## HSP70-10 (Heat shock 70 kDa protein 10, mitochondrial) in Arabidopsis thaliana [Q9LDZ0]

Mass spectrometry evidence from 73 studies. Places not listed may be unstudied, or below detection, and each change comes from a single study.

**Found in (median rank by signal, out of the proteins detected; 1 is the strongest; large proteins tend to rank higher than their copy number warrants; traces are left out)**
cell suspension culture; #46 of 4800 (1 study)
cultured cells; #110 of 3500 (3 studies, 68 to 110)
mature pollen; #130 of 3700 (1 study)
leaf epidermis (Arabidopsis thaliana with Fusarium graminearum); #160 of 3600 (1 study)
seed; #130 of 1400 (3 studies, 120 to 200)
root; #300 of 4800 (7 studies, 150 to 970)
leaf epidermis; #280 of 3700 (1 study)
embryo; #210 of 1900 (1 study)
dry seed; #350 of 2800 (1 study)
rosette; #490 of 3800 (3 studies, 480 to 1000)
seedling; #490 of 3800 (20 studies, middle half 340 to 560)
leaf trichomes; #250 of 940 (1 study)
leaf; #420 of 2500 (15 studies, middle half 320 to 720)
shoot; #660 of 4400 (5 studies, 220 to 1500)
whole plant; #880 of 4600 (5 studies, 390 to 1500)
seedling (Arabidopsis thaliana with Actinacidiphila cocklensis); #760 of 2400 (1 study)
seedling (Arabidopsis thaliana with Actinacidiphila bryophytorum); #790 of 2400 (1 study)

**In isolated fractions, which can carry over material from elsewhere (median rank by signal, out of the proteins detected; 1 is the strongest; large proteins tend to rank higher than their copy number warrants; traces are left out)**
cell suspension culture, soluble fraction; #120 of 6000 (1 study)
pollen, mitochondria; #110 of 880 (1 study)
seed, polysomes; #290 of 5300 (1 study)
cotyledon, soluble fraction; #190 of 1800 (1 study)
germinating seed, heat-stable proteome; #130 of 490 (1 study)
seed, monosomes; #600 of 6300 (1 study)
chloroplasts; #460 of 3700 (1 study)
leaf apoplast, apoplastic fluid (Arabidopsis thaliana with Albugo laibachii); #370 of 2000 (1 study)
hypocotyl, cytosol; #450 of 2900 (1 study)
leaf, thylakoid membranes; #290 of 1100 (1 study)
leaf apoplast, apoplastic fluid (Arabidopsis thaliana with Albugo candida); #400 of 2000 (1 study)
leaf apoplast, apoplastic fluid; #400 of 1800 (1 study)
leaf, ammonium sulfate fraction; #350 of 1300 (1 study)
inflorescence, nuclei-enriched extract; #750 of 3200 (1 study)
root, plasma membrane; #940 of 4800 (1 study)

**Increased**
combined high light and chilling stress (72 h) vs control conditions, in Col-0, in rosette leaves of Arabidopsis thaliana Col-0 plants: 1.6x (n=3)
ciaf1-1 mutant vs wild type Col-0, in leaves of mature rosette of Arabidopsis thaliana: 1.4x (n=2)
simultaneous copper and iron deficiency vs control, in rosette leaves of hydroponically grown Arabidopsis thaliana Col-0 plants: 1.5x (n=4)
heat stress (42 °C, 2 h) vs untreated, in leaves of 4-week-old Arabidopsis thaliana Col-0 plants: 2x (n=3)
heat stress (42 °C, 2 h) vs untreated, in leaves of 4-week-old Arabidopsis thaliana atg8a mutant plants complemented with pATG8:ATG8a(S): 2x (n=2)
G. diazotrophicus PAL5 volatiles (21 days) vs no volatiles, in roots of Arabidopsis thaliana seedlings: 1.7x (n=3)
imbibed (48 h) vs after-ripened seeds, monosomal fraction, in seeds of Arabidopsis thaliana accession Cvi-0: 2.2x (n=3)
Cvi-0 vs Col-0, imbibed seeds, monosomal fraction, in seeds of Arabidopsis thaliana accession Cvi-0 vs seeds of Arabidopsis thaliana accession Col-0: 2.9x (n=3)
Cvi-0 vs Col-0, imbibed seeds, polysomal fraction, in seeds of Arabidopsis thaliana accession Cvi-0 vs seeds of Arabidopsis thaliana accession Col-0: 2.4x (n=3)
gun1-101 clpc1 double mutant (20 days) vs wild type (11 days), in seedlings of Arabidopsis thaliana Col-0: 1.8x (n=3)
150 mM NaCl for 2 days vs untreated, in Col-0, in seedlings of Arabidopsis thaliana Col-0: 1.8x (n=3)
rof1 rof2 double mutant vs wild type, both at 22 °C, in rof1 rof2 double mutant Arabidopsis thaliana seedlings vs wild-type Arabidopsis thaliana seedlings: 1.7x (n=3)
var1-1 mutant vs wild type, under cold stress at 12 °C, in whole Arabidopsis thaliana plants: 2.9x (n=3)